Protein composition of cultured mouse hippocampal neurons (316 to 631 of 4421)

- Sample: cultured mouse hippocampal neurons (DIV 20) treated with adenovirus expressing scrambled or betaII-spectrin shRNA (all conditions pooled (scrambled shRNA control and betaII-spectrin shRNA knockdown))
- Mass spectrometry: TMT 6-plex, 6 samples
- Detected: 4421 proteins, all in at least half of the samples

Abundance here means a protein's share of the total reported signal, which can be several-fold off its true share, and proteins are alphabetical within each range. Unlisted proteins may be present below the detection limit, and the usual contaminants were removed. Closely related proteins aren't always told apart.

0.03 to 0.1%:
Alanine--tRNA ligase, cytoplasmic (Aars1); Abl interactor 1 (Abi1); Acyl-coenzyme A thioesterase 9, mitochondrial (Acot9); Alpha-centractin (Actr1a); Actin-related protein 2 (Actr2); Mitochondrial inner membrane m-AAA protease component AFG3L2 (Afg3l2); Putative adenosylhomocysteinase 3 (Ahcyl2); Adenylate kinase isoenzyme 5 (Ak5); AP-3 complex subunit beta-2 (Ap3b2); AP-3 complex subunit delta-1 (Ap3d1); Rho GDP-dissociation inhibitor 1 (Arhgdia); Actin-related protein 2/3 complex subunit 3 (Arpc3); ATPase family AAA domain-containing protein 3A (Atad3a); ATP synthase F(0) complex subunit f, mitochondrial (Atp5mf); ATP synthase F(0) complex subunit g, mitochondrial (Atp5mg); V-type proton ATPase 16 kDa proteolipid subunit c (Atp6v0c); V-type proton ATPase subunit d 1 (Atp6v0d1); V-type proton ATPase subunit D (Atp6v1d); V-type proton ATPase subunit G 2 (Atp6v1g2); V-type proton ATPase subunit H (Atp6v1h); Phospholipid-transporting ATPase IA (Atp8a1); Methylglutaconyl-CoA hydratase, mitochondrial (Auh); B-cell receptor-associated protein 31 (Bcap31); Protein bassoon (Bsn); Cell adhesion molecule 2 (Cadm2); Cell adhesion molecule 3 (Cadm3); Peripheral plasma membrane protein CASK (Cask); T-complex protein 1 subunit zeta (Cct6a).
T-complex protein 1 subunit eta (Cct7); OX-2 membrane glycoprotein (Cd200); Centrosomal protein of 170 kDa (Cep170); Cofilin-2 (Cfl2); Cytoskeleton-associated protein 5 (Ckap5); CLIP-associating protein 2 (Clasp2); CAP-Gly domain-containing linker protein 2 (Clip2); Clathrin light chain A (Clta); Casein kinase II subunit alpha (Csnk2a1); Catenin alpha-2 (Ctnna2); Src substrate cortactin (Cttn); Cullin-2 (Cul2); Coxsackievirus and adenovirus receptor homolog (Cxadr); Cytochrome c1, heme protein, mitochondrial (Cyc1); Cytoplasmic FMR1-interacting protein 2 (Cyfip2); Acyl-CoA-binding protein (Dbi); Dihydrolipoyllysine-residue acetyltransferase component of pyruvate dehydrogenase complex, mitochondrial (Dlat); Dihydrolipoyllysine-residue succinyltransferase component of 2-oxoglutarate dehydrogenase complex, mitochondrial (Dlst); DnaJ homolog subfamily A member 1 (Dnaja1); Dihydropyrimidinase-related protein 4 (Dpysl4); Destrin (Dstn); Cytoplasmic dynein 1 light intermediate chain 1 (Dync1li1); Dynein light chain 1, cytoplasmic (Dynll1); Elongation factor 1-alpha 2 (Eef1a2); Eukaryotic translation initiation factor 3 subunit A (Eif3a); Eukaryotic translation initiation factor 4 gamma 1 (Eif4g1); Electron transfer flavoprotein subunit alpha, mitochondrial (Etfa); Fatty acid-binding protein, heart (Fabp3).
Peptidyl-prolyl cis-trans isomerase FKBP4 (Fkbp4); Ras GTPase-activating protein-binding protein 2 (G3bp2); Glutamate decarboxylase 1 (Gad1); Glutamate decarboxylase 2 (Gad2); Neutral alpha-glucosidase AB (Ganab); Glycine--tRNA ligase (Gars1); Glutamine amidotransferase-like class 1 domain-containing protein 3, mitochondrial (Gatd3); Glutamate dehydrogenase 1, mitochondrial (Glud1); Guanine nucleotide-binding protein G(q) subunit alpha (Gnaq); Gephyrin (Gphn); Glutamate receptor 2 (Gria2); Histone H2B type 2-B (H2bc18); Histone H4 (H4c1); Trifunctional enzyme subunit alpha, mitochondrial (Hadha); Heterogeneous nuclear ribonucleoprotein A1 (Hnrnpa1); Neuron-specific calcium-binding protein hippocalcin (Hpca); Heat shock 70 kDa protein 12A (Hspa12a); Heat shock 70 kDa protein 4L (Hspa4l); Kinesin-like protein KIF1A (Kif1a); Kinesin-like protein KIF2A (Kif2a); L-lactate dehydrogenase B chain (Ldhb); Mitochondrial proton/calcium exchanger protein (Letm1); Prolow-density lipoprotein receptor-related protein 1 (Lrp1); Alpha-2-macroglobulin receptor-associated protein (Lrpap1); Microtubule-actin cross-linking factor 1, isoforms 1/2/3/4 (Macf1); Dual specificity mitogen-activated protein kinase kinase 1 (Map2k1); Matrin-3 (Matr3); Neurobeachin (Nbea).
Neurochondrin (Ncdn); Nucleolin (Ncl); NADH dehydrogenase [ubiquinone] 1 subunit C2 (Ndufc2); NADH-ubiquinone oxidoreductase 75 kDa subunit, mitochondrial (Ndufs1); Adaptin ear-binding coat-associated protein 1 (Necap1); Protein NipSnap homolog 1 (Nipsnap1); Nucleoside diphosphate kinase B (Nme2); Neuronal pentraxin-1 (Nptx1); NSFL1 cofactor p47 (Nsfl1c); 5'-nucleotidase domain-containing protein 3 (Nt5dc3); Obg-like ATPase 1 (Ola1); Ubiquitin thioesterase OTUB1 (Otub1); Platelet-activating factor acetylhydrolase IB subunit alpha2 (Pafah1b2); Serine/threonine-protein kinase PAK 3 (Pak3); Programmed cell death 6-interacting protein (Pdcd6ip); Phosphatidylethanolamine-binding protein 1 (Pebp1); Prohibitin 1 (Phb1); Phosphatidylinositol transfer protein alpha isoform (Pitpna); NADPH--cytochrome P450 reductase (Por); Protein phosphatase 1 regulatory subunit 7 (Ppp1r7); Serine/threonine-protein phosphatase 2A catalytic subunit beta isoform (Ppp2cb); cAMP-dependent protein kinase type II-beta regulatory subunit (Prkar2b); Protein kinase C epsilon type (Prkce); Protein kinase C gamma type (Prkcg); Glucosidase 2 subunit beta (Prkcsh); Proline-rich transmembrane protein 2 (Prrt2); PC4 and SFRS1-interacting protein (Psip1); Proteasome subunit alpha type-1 (Psma1).
Proteasome subunit alpha type-7 (Psma7); Proteasome subunit beta type-5 (Psmb5); Proteasome subunit beta type-7 (Psmb7); 26S proteasome regulatory subunit 6B (Psmc4); 26S proteasome non-ATPase regulatory subunit 11 (Psmd11); Transcriptional activator protein Pur-alpha (Pura); Transcriptional regulator protein Pur-beta (Purb); Ras-related protein Rab-14 (Rab14); Ras-related protein Rab-2A (Rab2a); Ras-related protein Rab-6A (Rab6a); Ras-related protein Rab-7a (Rab7a); Ras-related protein Rap-1b (Rap1b); Rho-associated protein kinase 2 (Rock2); Rabphilin-3A (Rph3a); Large ribosomal subunit protein eL24 (Rpl24); Large ribosomal subunit protein eL28 (Rpl28); Large ribosomal subunit protein eL34 (Rpl34); Large ribosomal subunit protein eL6 (Rpl6); Large ribosomal subunit protein uL2 (Rpl8); Small ribosomal subunit protein uS5 (Rps2); Small ribosomal subunit protein eS4 (Rps4x); Small ribosomal subunit protein eS6 (Rps6); Small ribosomal subunit protein uS4 (Rps9); Ribosome-binding protein 1 (Rrbp1); Protein RUFY3 (Rufy3); Vesicle-trafficking protein SEC22b (Sec22b); Septin-6 (Septin6); S-phase kinase-associated protein 1 (Skp1).
Solute carrier family 12 member 5 (Slc12a5); Excitatory amino acid transporter 2 (Slc1a2); Tricarboxylate transport protein, mitochondrial (Slc25a1); Mitochondrial glutamate carrier 1 (Slc25a22); ADP/ATP translocase 2 (Slc25a5); Solute carrier family 2, facilitated glucose transporter member 3 (Slc2a3); Sodium- and chloride-dependent GABA transporter 1 (Slc6a1); Sodium/calcium exchanger 2 (Slc8a2); Synaptosomal-associated protein 25 (Snap25); Staphylococcal nuclease domain-containing protein 1 (Snd1); Superoxide dismutase [Cu-Zn] (Sod1); SRC kinase signaling inhibitor 1 (Srcin1); Serine-threonine kinase receptor-associated protein (Strap); Syntaxin-1A (Stx1a); Transcription elongation factor A protein-like 5 (Tceal5); PB1 domain-containing protein (Tfg); Thimet oligopeptidase (Thop1); Mitochondrial import inner membrane translocase subunit Tim9 (Timm9); Tropomyosin alpha-1 chain (Tpm1); Tropomyosin 3, related sequence 7 (Tpm3-rs7); Tripeptidyl-peptidase 2 (Tpp2); Tubulin polymerization-promoting protein (Tppp); Translationally-controlled tumor protein (Tpt1); Tripartite motif-containing protein 2 (Trim2); Tubulin alpha-4A chain (Tuba4a); Tubulin beta-4A chain (Tubb4a); Ubiquitin carboxyl-terminal hydrolase 5 (Usp5); Synaptic vesicle membrane protein VAT-1 homolog (Vat1).
Prefoldin subunit 3 (Vbp1); Vimentin (Vim); Vacuolar protein sorting-associated protein 35 (Vps35); Xaa-Pro aminopeptidase 1 (Xpnpep1); 14-3-3 protein beta/alpha (Ywhab).

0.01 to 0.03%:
AP2-associated protein kinase 1 (Aak1); 4-aminobutyrate aminotransferase, mitochondrial (Abat); ATP-binding cassette sub-family E member 1 (Abce1); Acyl-coenzyme A thioesterase 13 (Acot13); Lysosomal acid phosphatase (Acp2); Actin-related protein 3 (Actr3); ArfGAP with dual PH domains 1 (Adap1); Beta-adducin (Add2); Aldo-keto reductase family 1 member A1 (Akr1a1); Aldo-keto reductase family 1 member B1 (Akr1b1); AP-1 complex subunit beta-1 (Ap1b1); ADP-ribosylation factor-like protein 8A (Arl8a); Actin-related protein 2/3 complex subunit 4 (Arpc4); Atlastin-1 (Atl1); BAR/IMD domain-containing adapter protein 2 (Baiap2); Bleomycin hydrolase (Blmh); Serine hydrolase BPHL (Bphl); Basigin (Bsg); Complement component 1 Q subcomponent-binding protein, mitochondrial (C1qbp); F-actin-capping protein subunit alpha-2 (Capza2); Carbonyl reductase [NADPH] 1 (Cbr1); Protein CDV3 (Cdv3); MICOS complex subunit Mic19 (Chchd3); CDGSH iron-sulfur domain-containing protein 1 (Cisd1).
Creatine kinase U-type, mitochondrial (Ckmt1); CAP-Gly domain-containing linker protein 1 (Clip1); UMP-CMP kinase (Cmpk1); CB1 cannabinoid receptor-interacting protein 1 (Cnrip1); Coatomer subunit alpha (Copa); Complexin-1 (Cplx1); Catenin beta-1 (Ctnnb1); Drebrin (Dbn1); Dynactin subunit 2 (Dctn2); ATP-dependent RNA helicase DDX1 (Ddx1); Auxilin (Dnajc6); A-type potassium channel modulatory protein DPP6 (Dpp6); Cytoplasmic dynein 1 intermediate chain 2 (Dync1i2); Enoyl-CoA hydratase, mitochondrial (Echs1); Early endosome antigen 1 (Eea1); Eukaryotic translation initiation factor 4B (Eif4b); Fatty acid-binding protein, brain (Fabp7); Flotillin-1 (Flot1); Ferritin heavy chain (Fth1); RNA-binding protein FUS (Fus); Ganglioside-induced differentiation-associated protein 1-like 1 (Gdap1l1); Glyoxalase domain-containing protein 4 (Glod4); Guanine nucleotide-binding protein G(I)/G(S)/G(O) subunit gamma-2 (Gng2); GrpE protein homolog 1, mitochondrial (Grpel1).
Glutathione S-transferase Mu 1 (Gstm1); Histone H3.1 (H3c1); Trifunctional enzyme subunit beta, mitochondrial (Hadhb); Histidine--tRNA ligase, cytoplasmic (Hars1); Heterogeneous nuclear ribonucleoprotein D0 (Hnrnpd); Heterogeneous nuclear ribonucleoprotein H (Hnrnph1); Interleukin enhancer-binding factor 2 (Ilf2); IQ motif and SEC7 domain-containing protein 1 (Iqsec1); Uncharacterized protein KIAA0513 (Kiaa0513); Kinesin light chain 1 (Klc1); Kinesin light chain 2 (Klc2); Importin subunit beta-1 (Kpnb1); Kinectin (Ktn1); Microtubule-associated protein RP/EB family member 1 (Mapre1); Lactadherin (Mfge8); Microtubule cross-linking factor 3 (Mtcl3); Unconventional myosin-XVIIIa (Myo18a); Asparagine--tRNA ligase, cytoplasmic (Nars1); Cytochrome c oxidase subunit NDUFA4 (Ndufa4); NADH dehydrogenase [ubiquinone] 1 beta subcomplex subunit 5, mitochondrial (Ndufb5); NADH dehydrogenase [ubiquinone] iron-sulfur protein 2, mitochondrial (Ndufs2); Neurofilament light polypeptide (Nefl); Neogenin (Neo1); Neuronal pentraxin receptor (Nptxr).
Neuronal cell adhesion molecule (Nrcam); Neurogranin (Nrgn); Neurexin-1 (Nrxn1); Sterol-4-alpha-carboxylate 3-dehydrogenase, decarboxylating (Nsdhl); Nuclear migration protein nudC (Nudc); Transket_pyr domain-containing protein (Ogdhl); Oxysterol-binding protein-related protein 8 (Osbpl8); Poly(rC)-binding protein 2 (Pcbp2); Protocadherin 1 (Pcdh1); Protein piccolo (Pclo); Protein-L-isoaspartate(D-aspartate) O-methyltransferase (Pcmt1); Calmodulin regulator protein PCP4 (Pcp4); ProSAAS (Pcsk1n); Programmed cell death protein 5 (Pdcd5); Pyruvate dehydrogenase protein X component, mitochondrial (Pdhx); Protein disulfide-isomerase A6 (Pdia6); Glucose 1,6-bisphosphate synthase (Pgm2l1); Membrane-associated progesterone receptor component 1 (Pgrmc1); Peptidyl-prolyl cis-trans isomerase NIMA-interacting 1 (Pin1); Phosphatidylinositol 5-phosphate 4-kinase type-2 beta (Pip4k2b); Phospholipase A-2-activating protein (Plaa); Plectin (Plec); Phospholipid phosphatase-related protein type 4 (Plppr4); Plastin-3 (Pls3).
Plexin-A1 (Plxna1); Liprin-alpha-2 (Ppfia2); Protein phosphatase methylesterase 1 (Ppme1); Serine/threonine-protein phosphatase PP1-gamma catalytic subunit (Ppp1cc); Protein phosphatase 1 regulatory subunit 12A (Ppp1r12a); Neurabin-2 (Ppp1r9b); Serine/threonine-protein phosphatase 2A catalytic subunit alpha isoform (Ppp2ca); cAMP-dependent protein kinase type II-alpha regulatory subunit (Prkar2a); Ribose-phosphate diphosphokinase (Prps1l3); Peroxiredoxin-like 2A (Prxl2a); Prosaposin (Psap); Proteasome subunit alpha type-5 (Psma5); Proteasome subunit beta type-1 (Psmb1); Proteasome subunit beta type-6 (Psmb6); 26S proteasome regulatory subunit 4 (Psmc1); 26S proteasome regulatory subunit 6A (Psmc3); 26S proteasome regulatory subunit 10B (Psmc6); 26S proteasome non-ATPase regulatory subunit 2 (Psmd2); 26S proteasome non-ATPase regulatory subunit 3 (Psmd3); Receptor-type tyrosine-protein phosphatase S (Ptprs); Ras-related protein Rab-1A (Rab1a); Rho-related GTP-binding protein RhoB (Rhob); Large ribosomal subunit protein uL5 (Rpl11); Large ribosomal subunit protein eL15 (Rpl15).
Large ribosomal subunit protein eL29 (Rpl29); Large ribosomal subunit protein eL8 (Rpl7a); Small ribosomal subunit protein eS10 (Rps10); Small ribosomal subunit protein uS10 (Rps20); Small ribosomal subunit protein eS7 (Rps7); Neuronal-specific septin-3 (Septin3); Sideroflexin-3 (Sfxn3); SH3-containing GRB2-like protein 3-interacting protein 1 (Sgip1); Vesicular inhibitory amino acid transporter (Slc32a1); Zinc transporter SLC39A7 (Slc39a7); Sodium/calcium exchanger 1 (Slc8a1); Stromal membrane-associated protein 1 (Smap1); Synaptosomal-associated protein 47 (Snap47); Beta-synuclein (Sncb); SLIT-ROBO Rho GTPase-activating protein 2 (Srgap2); Syntaxin-12 (Stx12); Synaptogyrin-3 (Syngr3); Mitochondrial import inner membrane translocase subunit TIM44 (Timm44); Talin-2 (Tln2); Ubiquitin-conjugating enzyme E2 N (Ube2n); Vesicle-associated membrane protein-associated protein B (Vapb); Vacuolar protein sorting-associated protein 29 (Vps29); Tryptophan--tRNA ligase, cytoplasmic (Wars1).